Metabolite changes in sam1 sam2 double-knockout Saccharomyces cerevisiae 6 hours after SAM withdrawal

Yeast lacking both S-adenosylmethionine synthetases (SAM1, SAM2) were grown on supplied SAM, washed and shifted to SAM-free minimal medium. Cells collected 6 hours after the shift were compared with cells taken before it. The study uses this SAM deprivation as a model of methionine restriction. Polar metabolites were measured by targeted positive-ion HILIC mass spectrometry.

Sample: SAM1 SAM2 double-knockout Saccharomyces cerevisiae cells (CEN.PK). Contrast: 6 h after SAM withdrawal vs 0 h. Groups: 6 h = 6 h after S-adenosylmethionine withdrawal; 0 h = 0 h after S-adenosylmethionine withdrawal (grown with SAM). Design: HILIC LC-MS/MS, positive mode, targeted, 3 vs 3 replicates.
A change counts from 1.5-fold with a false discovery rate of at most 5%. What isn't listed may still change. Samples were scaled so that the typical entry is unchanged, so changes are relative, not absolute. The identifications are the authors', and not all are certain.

Of 121 compounds compared, 39 were higher and 27 lower in “6 h” than in “0 h”.

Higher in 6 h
Molecule	Fold
Methionine	97x
Methionine sulfoxide	66x
Homocysteine	16x
N-Acetylputrescine	10x
Dimethylglycine	8.8x
Alanine	6.8x
Kynurenine	6x
Tyrosine	5.9x
Lysine	5.9x
Valine	5.9x
S-Methylcysteine	5.1x
Ornithine	5.1x
Leucine	5x
Asparagine	4.9x
Cytidine	4.7x
Aspartic acid	4.1x
N-Acetyllysine	3.9x
Phenylalanine	3.8x
N6-Acetyllysine	3.7x
1-Methyladenosine	3.6x
Glutamine	3.6x
Glutamic acid	3.5x
Threonine	3.3x
Sarcosine	3.3x
Proline	3.2x
Pipecolic acid	3.2x
Tryptophan	2.6x
Nicotinamide	2.4x
Indole	2.4x
CMP	2.4x
N-Acetylornithine	2.4x
7-Methylguanosine	2.2x
Ethanolamine	2.1x
N-Acetylglutamine	2.1x
Arginine	2x
AICA-riboside	1.9x
Citrulline	1.9x
NMN	1.9x
UMP	1.8x

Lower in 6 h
Name	Fold
Cystathionine	12x
Propionyl-CoA	11x
Malonyl-CoA	8x
Betaine	5.9x
Choline	5.9x
Glycerophosphocholine	5.5x
Adenine	5.5x
S-Adenosylmethionine	4.9x
1-Methylnicotinamide	4.6x
Urea	4x
TMP	3.8x
Betaine aldehyde	3.8x
S-Adenosylhomocysteine	3.2x
Coenzyme A	3x
Glutathione	2.9x
Dihydrofolic acid	2.8x
Homoserine	2.7x
NADH	2.6x
Cysteine	2.6x
Phosphorylcholine	2.4x
Carnitine	2.4x
5'-Methylthioadenosine	2.4x
Deoxyguanosine	2.4x
Phosphoserine	2.3x
Xanthylic acid	2.2x
Adenosine	2.2x
5-Methyltetrahydrofolic acid	2.1x

Methionine accumulates nearly a hundred-fold, alongside homocysteine and dimethylglycine. Amino acids including alanine, lysine, valine and leucine are raised about five- to seven-fold. SAM, S-adenosylhomocysteine, cystathionine, choline and betaine fall.